**Interaction partners of SARS-CoV-2 nsp14 affinity-purified from human HEK293 cells**

Human HEK293 cells were transfected to express the SARS-CoV-2 protein nsp14 carrying a Strep II tag. Proteins co-purifying with it were compared with those from control IgG immunoprecipitations. Nsp14 is a viral exoribonuclease that proofreads the viral genome and an N7-methyltransferase that caps viral RNA. It carries conserved metal-binding sites and an LYR-like motif that the Fe-S cluster co-chaperone HSC20 can recognise. The study reports that these sites, previously modelled as zinc centres, bind [Fe4S4] clusters when the protein is purified anoxically.

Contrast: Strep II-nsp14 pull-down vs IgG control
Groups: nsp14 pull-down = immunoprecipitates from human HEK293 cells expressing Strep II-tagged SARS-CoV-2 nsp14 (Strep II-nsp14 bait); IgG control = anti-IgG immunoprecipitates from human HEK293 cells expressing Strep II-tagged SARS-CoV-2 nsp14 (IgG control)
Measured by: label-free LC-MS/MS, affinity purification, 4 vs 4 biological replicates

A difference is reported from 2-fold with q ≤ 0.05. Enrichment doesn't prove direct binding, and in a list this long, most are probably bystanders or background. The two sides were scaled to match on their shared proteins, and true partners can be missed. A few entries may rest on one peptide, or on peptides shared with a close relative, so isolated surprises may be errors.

Of 563 proteins tested, 216 were enriched.

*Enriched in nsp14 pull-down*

| symbol | description | fold change | q |
| --- | --- | --- | --- |
| PRMT5 | Protein arginine N-methyltransferase 5 | 90x | 4e-06 |
| ISCU | Iron-sulfur cluster assembly enzyme ISCU | 52x | 1e-07 |
| RPL28 | Large ribosomal subunit protein eL28 | 40x | 2e-06 |
| CLUH | Clustered mitochondria protein homolog | 35x | 3e-07 |
| HSCB | Iron-sulfur cluster co-chaperone protein HscB | 33x | 3e-08 |
| RPS24 | Small ribosomal subunit protein eS24 | 32x | 3e-07 |
| H1-2 | Histone H1.2 | 32x | 2e-06 |
| HSPH1 | Heat shock protein 105 kDa | 31x | 2e-06 |
| RPL35A | Large ribosomal subunit protein eL33 | 28x | 2e-05 |
| TXNDC12 | Thioredoxin domain-containing protein 12 | 27x | 5e-08 |
| CCT3 | T-complex protein 1 subunit gamma | 25x | 4e-05 |
| NME1 | Nucleoside diphosphate kinase A | 22x | 1e-05 |
| CCT7 | T-complex protein 1 subunit eta | 21x | 3e-06 |
| CCT4 | T-complex protein 1 subunit delta | 21x | 1e-07 |
| HSPA4 | Heat shock 70 kDa protein 4 | 21x | 2e-07 |
| UBE2O | (E3-independent) E2 ubiquitin-conjugating enzyme | 20x | 1e-05 |
| CCT5 | T-complex protein 1 subunit epsilon | 20x | 4e-09 |
| KIF11 | Kinesin-like protein KIF11 | 18x | 3e-07 |
| CCT2 | T-complex protein 1 subunit beta | 18x | 9e-08 |
| CLNS1A | Methylosome subunit pICln | 16x | 1e-05 |
| TCP1 | T-complex protein 1 subunit alpha | 14x | 2e-08 |
| MATR3 | Matrin-3 | 14x | 7e-06 |
| RBM10 | RNA-binding protein 10 | 13x | 2e-05 |
| RPS2 | Small ribosomal subunit protein uS5 | 13x | 3e-08 |
| RPL21 | Large ribosomal subunit protein eL21 | 13x | 2e-07 |
| RPL24 | Large ribosomal subunit protein eL24 | 13x | 3e-06 |
| H2BC18 | Histone H2B type 2-F | 12x | 1e-05 |
| H1-4 | Histone H1.4 | 12x | 9e-07 |
| DNAJB6 | DnaJ homolog subfamily B member 6 | 12x | 0.0001 |
| SF3B2 | Splicing factor 3B subunit 2 | 12x | 0.0002 |
| RPS27 | Small ribosomal subunit protein eS27 | 11x | 0.0007 |
| H2AC20 | Histone H2A type 2-C | 11x | 0.0006 |
| HNRNPM | Heterogeneous nuclear ribonucleoprotein M | 11x | 2e-08 |
| RCN1 | Reticulocalbin-1 | 9.8x | 5e-06 |
| DNAJA2 | DnaJ homolog subfamily A member 2 | 9.5x | 4e-08 |
| NONO | Non-POU domain-containing octamer-binding protein | 9.4x | 3e-07 |
| CCT6A | T-complex protein 1 subunit zeta | 9.3x | 3e-07 |
| H2AZ2 | Histone H2A.V | 8.8x | 5e-06 |
| RPL13 | Large ribosomal subunit protein eL13 | 8.5x | 2e-05 |
| RPL18A | Large ribosomal subunit protein eL20 | 7.6x | 2e-05 |
| DNAJC7 | DnaJ homolog subfamily C member 7 | 7.4x | 8e-06 |
| PSMD11 | 26S proteasome non-ATPase regulatory subunit 11 | 7.3x | 2e-06 |
| NAP1L1 | Nucleosome assembly protein 1-like 1 | 7.1x | 5e-08 |
| RPL10 | Large ribosomal subunit protein uL16 | 7x | 0.0002 |
| HNRNPD | Heterogeneous nuclear ribonucleoprotein D0 | 6.9x | 1e-05 |
| PSMD3 | 26S proteasome non-ATPase regulatory subunit 3 | 6.7x | 7e-06 |
| RPL27 | Large ribosomal subunit protein eL27 | 6.7x | 0.001 |
| SF3B1 | Splicing factor 3B subunit 1 | 6.4x | 1e-05 |
| H3-3A | Histone H3.3 | 6.4x | 9e-07 |
| PSMC2 | 26S proteasome regulatory subunit 7 | 6.3x | 2e-05 |
| RPL27A | Large ribosomal subunit protein uL15 | 6.3x | 1e-06 |
| PSMC4 | 26S proteasome regulatory subunit 6B | 6.2x | 2e-06 |
| SRSF7 | Serine/arginine-rich splicing factor 7 | 6.2x | 5e-07 |
| RPL9 | Large ribosomal subunit protein uL6 | 6x | 1e-05 |
| RPS13 | Small ribosomal subunit protein uS15 | 5.9x | 0.0006 |
| RPL26L1 | Ribosomal protein uL24-like | 5.9x | 7e-08 |
| NAP1L4 | Nucleosome assembly protein 1-like 4 | 5.8x | 3e-06 |
| SNRPD3 | Small nuclear ribonucleoprotein Sm D3 | 5.8x | 0.004 |
| IPO9 | Importin-9 | 5.8x | 2e-06 |
| DDX21 | Nucleolar RNA helicase 2 | 5.6x | 5e-07 |
| RBM14 | RNA-binding protein 14 | 5.4x | 2e-05 |
| RPL5 | Large ribosomal subunit protein uL18 | 5.3x | 3e-05 |
| PSMD1 | 26S proteasome non-ATPase regulatory subunit 1 | 5.3x | 2e-05 |
| CCT6B | T-complex protein 1 subunit zeta-2 | 5.2x | 2e-06 |
| SSRP1 | FACT complex subunit SSRP1 | 5.1x | 2e-05 |
| IRS4 | Insulin receptor substrate 4 | 5.1x | 0.0001 |
| SNRPA1 | U2 small nuclear ribonucleoprotein A' | 5x | 0.0001 |
| SMN1 | Survival motor neuron protein | 5x | 1e-05 |
| EFTUD2 | 116 kDa U5 small nuclear ribonucleoprotein component | 4.9x | 0.0001 |
| PSMD2 | 26S proteasome non-ATPase regulatory subunit 2 | 4.7x | 3e-05 |
| SRSF3 | Serine/arginine-rich splicing factor 3 | 4.5x | 0.0008 |
| CBX3 | Chromobox protein homolog 3 | 4.4x | 7e-05 |
| RPN1 | Dolichyl-diphosphooligosaccharide--protein glycosyltransferase subunit 1 | 4.4x | 8e-06 |
| AKAP8L | A-kinase anchor protein 8-like | 4.4x | 8e-06 |
| RPS14 | Small ribosomal subunit protein uS11 | 4.3x | 0.0009 |
| HNRNPA0 | Heterogeneous nuclear ribonucleoprotein A0 | 4.3x | 0.001 |
| AKAP8 | A-kinase anchor protein 8 | 4.3x | 0.0001 |
| HSP90AA1 | Heat shock protein HSP 90-alpha | 4.3x | 0.0004 |
| ALYREF | THO complex subunit 4 | 4.2x | 3e-05 |
| DNAJA1 | DnaJ homolog subfamily A member 1 | 4.2x | 1e-06 |
| RPL34 | Large ribosomal subunit protein eL34 | 4.1x | 0.0001 |
| RPL3 | Large ribosomal subunit protein uL3 | 4.1x | 0.002 |
| PSMD13 | 26S proteasome non-ATPase regulatory subunit 13 | 4.1x | 8e-06 |
| SNRPB | Small nuclear ribonucleoprotein-associated proteins B and B' | 4x | 0.0001 |
| SNRPD2 | Small nuclear ribonucleoprotein Sm D2 | 3.9x | 0.0001 |
| TUBA4A | Tubulin alpha-4A chain | 3.8x | 0.0006 |
| TUBB4A | Tubulin beta-4A chain | 3.8x | 2e-05 |
| USP10 | Ubiquitin carboxyl-terminal hydrolase 10 | 3.8x | 3e-05 |
| SNRPD1 | Small nuclear ribonucleoprotein Sm D1 | 3.7x | 0.008 |
| RPL4 | Large ribosomal subunit protein uL4 | 3.6x | 1e-05 |
| FBL | rRNA 2'-O-methyltransferase fibrillarin | 3.4x | 7e-05 |
| RPL31 | Large ribosomal subunit protein eL31 | 3.4x | 0.0001 |
| PSMC1 | 26S proteasome regulatory subunit 4 | 3.4x | 0.009 |
| GEMIN2 | Gem-associated protein 2 | 3.4x | 0.002 |
| RPL35 | Large ribosomal subunit protein uL29 | 3.3x | 7e-06 |
| PTBP1 | Polypyrimidine tract-binding protein 1 | 3.2x | 2e-05 |
| SFPQ | Splicing factor, proline- and glutamine-rich | 3.1x | 0.001 |
| SRRM1 | Serine/arginine repetitive matrix protein 1 | 3.1x | 0.005 |
| FASN | Fatty acid synthase | 3.1x | 0.0001 |
| RPL19 | Large ribosomal subunit protein eL19 | 3.1x | 7e-06 |
| IPO8 | Importin-8 | 3.1x | 4e-07 |
| PRPF31 | U4/U6 small nuclear ribonucleoprotein Prp31 | 3.1x | 0.0001 |
| SRSF5 | Serine/arginine-rich splicing factor 5 | 3x | 4e-06 |
| GTPBP4 | GTP-binding protein 4 | 3x | 0.0002 |
| RBM4 | RNA-binding protein 4 | 3x | 0.0001 |
| CHERP | Calcium homeostasis endoplasmic reticulum protein | 3x | 0.0002 |
| KHDRBS1 | KH domain-containing, RNA-binding, signal transduction-associated protein 1 | 3x | 0.02 |
| SF3B3 | Splicing factor 3B subunit 3 | 3x | 4e-06 |
| TRA2B | Transformer-2 protein homolog beta | 2.9x | 0.0002 |
| RPS11 | Small ribosomal subunit protein uS17 | 2.9x | 8e-05 |
| RPL23 | Large ribosomal subunit protein uL14 | 2.9x | 0.005 |
| DDX17 | Probable ATP-dependent RNA helicase DDX17 | 2.8x | 3e-05 |
| RPS26 | Small ribosomal subunit protein eS26 | 2.8x | 0.0002 |
| SNRPA | U1 small nuclear ribonucleoprotein A | 2.8x | 2e-05 |
| PPP2R2A | Serine/threonine-protein phosphatase 2A 55 kDa regulatory subunit B alpha isoform | 2.7x | 0.002 |
| SNRPB2 | U2 small nuclear ribonucleoprotein B'' | 2.7x | 7e-06 |
| IPO7 | Importin-7 | 2.6x | 0.03 |
| EDC4 | Enhancer of mRNA-decapping protein 4 | 2.6x | 0.007 |
| ARF3 | ADP-ribosylation factor 3 | 2.6x | 0.02 |
| RBBP4 | Histone-binding protein RBBP4 | 2.5x | 7e-05 |
| U2SURP | U2 snRNP-associated SURP motif-containing protein | 2.5x | 0.02 |
| PCNA | Proliferating cell nuclear antigen | 2.5x | 1e-06 |
| RPS8 | Small ribosomal subunit protein eS8 | 2.5x | 3e-06 |
| RPL36A | Large ribosomal subunit protein eL42 | 2.5x | 0.03 |
| U2AF2 | Splicing factor U2AF 65 kDa subunit | 2.4x | 0.002 |
| HNRNPDL | Heterogeneous nuclear ribonucleoprotein D-like | 2.4x | 0.001 |
| RPS15 | Small ribosomal subunit protein uS19 | 2.4x | 0.01 |
| PPP2CB | Serine/threonine-protein phosphatase 2A catalytic subunit beta isoform | 2.4x | 8e-05 |
| PSMD6 | 26S proteasome non-ATPase regulatory subunit 6 | 2.4x | 0.008 |
| U2AF1 | Splicing factor U2AF 35 kDa subunit | 2.3x | 0.0005 |
| RPS25 | Small ribosomal subunit protein eS25 | 2.3x | 0.0004 |
| RPS17 | Small ribosomal subunit protein eS17 | 2.3x | 0.0003 |
| RPL29 | Large ribosomal subunit protein eL29 | 2.3x | 1e-05 |
| XPOT | Exportin-T | 2.3x | 0.04 |
| RPL14 | Large ribosomal subunit protein eL14 | 2.3x | 0.0002 |
| TUBA1A | Tubulin alpha-1A chain | 2.3x | 7e-07 |
| PUF60 | Poly(U)-binding-splicing factor PUF60 | 2.2x | 0.0001 |
| RPL6 | Large ribosomal subunit protein eL6 | 2.2x | 1e-06 |
| PPP2R1A | Serine/threonine-protein phosphatase 2A 65 kDa regulatory subunit A alpha isoform | 2.2x | 3e-05 |
| BAG2 | BAG family molecular chaperone regulator 2 | 2.2x | 0.0006 |
| RPL30 | Large ribosomal subunit protein eL30 | 2.2x | 0.02 |
| HNRNPH3 | Heterogeneous nuclear ribonucleoprotein H3 | 2.1x | 2e-05 |
| SNRNP200 | U5 small nuclear ribonucleoprotein 200 kDa helicase | 2.1x | 0.03 |
| PFKM | ATP-dependent 6-phosphofructokinase, muscle type | 2.1x | 0.005 |
| EIF3B | Eukaryotic translation initiation factor 3 subunit B | 2.1x | 0.003 |
| PFKL | ATP-dependent 6-phosphofructokinase, liver type | 2.1x | 0.01 |
| RPS6 | Small ribosomal subunit protein eS6 | 2.1x | 0.0001 |
| PPM1G | Protein phosphatase 1G | 2.1x | 0.002 |
| RPL13A | Large ribosomal subunit protein uL13 | 2.1x | 0.0001 |
| RPS9 | Small ribosomal subunit protein uS4 | 2x | 2e-05 |
| CAD | Multifunctional protein CAD | 2x | 0.0009 |
| THRAP3 | Thyroid hormone receptor-associated protein 3 | 2x | 4e-05 |

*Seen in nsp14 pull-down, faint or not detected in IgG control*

| symbol | protein name | replicates detected |
| --- | --- | --- |
| RCN2 | Reticulocalbin-2 | 4/4 |
| WDR77 | Methylosome protein WDR77 | 4/4 |
| ERLIN2 | Erlin-2 | 4/4 |
| GEMIN4 | Gem-associated protein 4 | 4/4 |
| TUBB6 | Tubulin beta-6 chain | 4/4 |
| ABCF2 | ATP-binding cassette sub-family F member 2 | 4/4 |
| PPM1B | Protein phosphatase 1B | 4/4 |
| SRSF1 | Serine/arginine-rich splicing factor 1 | 4/4 |
| MAGED1 | Melanoma-associated antigen D1 | 4/4 |
| BANF1 | Barrier-to-autointegration factor | 4/4 |
| CALU | Calumenin | 4/4 |
| OBI1 | ORC ubiquitin ligase 1 | 4/4 |
| PPP6R3 | Serine/threonine-protein phosphatase 6 regulatory subunit 3 | 4/4 |
| FAU | Ubiquitin-like FUBI-ribosomal protein eS30 fusion protein | 4/4 |
| NOP2 | 28S rRNA (cytosine(4447)-C(5))-methyltransferase | 4/4 |
| KCTD5 | BTB/POZ domain-containing protein KCTD5 | 4/4 |
| HNRNPL | Heterogeneous nuclear ribonucleoprotein L | 4/4 |
| RBM39 | RNA-binding protein 39 | 4/4 |
| IPO4 | Importin-4 | 4/4 |
| PSMC5 | 26S proteasome regulatory subunit 8 | 4/4 |
| PPP6C | Serine/threonine-protein phosphatase 6 catalytic subunit | 4/4 |
| SF3A1 | Splicing factor 3A subunit 1 | 4/4 |
| PELP1 | Proline-, glutamic acid- and leucine-rich protein 1 | 4/4 |
| POLR2B | DNA-directed RNA polymerase II subunit RPB2 | 4/4 |
| DEK | Protein DEK | 4/4 |
| HSPD1 | 60 kDa heat shock protein, mitochondrial | 4/4 |
| RIOK1 | Serine/threonine-protein kinase RIO1 | 4/4 |
| PARP1 | Poly [ADP-ribose] polymerase 1 | 4/4 |
| PSMC3 | 26S proteasome regulatory subunit 6A | 4/4 |
| TRAFD1 | TRAF-type zinc finger domain-containing protein 1 | 4/4 |
| IPO5 | Importin-5 | 4/4 |
| DICER1 | Endoribonuclease Dicer | 4/4 |
| KCTD17 | BTB/POZ domain-containing protein KCTD17 | 4/4 |
| FARSA | Phenylalanine--tRNA ligase alpha subunit | 4/4 |
| NPM3 | Nucleoplasmin-3 | 4/4 |
| TRA2A | Transformer-2 protein homolog alpha | 4/4 |
| COPA | Coatomer subunit alpha | 4/4 |
| KPNA2 | Importin subunit alpha-1 | 4/4 |
| PSMC6 | 26S proteasome regulatory subunit 10B | 4/4 |
| GNL3 | Guanine nucleotide-binding protein-like 3 | 4/4 |
| DYNLL2 | Dynein light chain 2, cytoplasmic | 4/4 |
| PPP6R1 | Serine/threonine-protein phosphatase 6 regulatory subunit 1 | 4/4 |
| HNRNPH2 | Heterogeneous nuclear ribonucleoprotein H2 | 4/4 |
| SNRNP70 | U1 small nuclear ribonucleoprotein 70 kDa | 4/4 |
| HUWE1 | E3 ubiquitin-protein ligase HUWE1 | 4/4 |
| LYAR | Cell growth-regulating nucleolar protein | 4/4 |
| MAPK1 | Mitogen-activated protein kinase 1 | 4/4 |
| RSF1 | Remodeling and spacing factor 1 | 4/4 |
| GPN3 | GPN-loop GTPase 3 | 4/4 |
| MYBBP1A | Myb-binding protein 1A | 4/4 |
| GRWD1 | Glutamate-rich WD repeat-containing protein 1 | 4/4 |
| PRKAR1A | cAMP-dependent protein kinase type I-alpha regulatory subunit | 4/4 |
| NEFM | Neurofilament medium polypeptide | 4/4 |
| WDR36 | WD repeat-containing protein 36 | 4/4 |
| EIF2S2 | Eukaryotic translation initiation factor 2 subunit 2 | 4/4 |
| TECR | Very-long-chain enoyl-CoA reductase | 4/4 |
| PRPS1 | Ribose-phosphate pyrophosphokinase 1 | 4/4 |
| RPL32 | Large ribosomal subunit protein eL32 | 4/4 |
| H2AC1 | Histone H2A type 1-A | 4/4 |
| PSMD8 | 26S proteasome non-ATPase regulatory subunit 8 | 4/4 |
| PPP1CC | Serine/threonine-protein phosphatase PP1-gamma catalytic subunit | 4/4 |
| MCM3 | DNA replication licensing factor MCM3 | 4/4 |
| RPL26 | Large ribosomal subunit protein uL24 | 4/4 |
| KDELR1 | ER lumen protein-retaining receptor 1 | 4/4 |

Among the most enriched proteins are the iron-sulfur cluster assembly scaffold ISCU and the co-chaperone HSCB, which fits the idea that nsp14 receives an Fe-S cofactor. Another group is the PRMT5 methylosome (PRMT5, WDR77 and CLNS1A), along with the SMN-complex protein GEMIN4, and several subunits of the CCT chaperonin are also enriched. Ribosomal proteins and histones often stick non-specifically in pull-downs, and the viral bait itself was not measured because only human proteins were searched.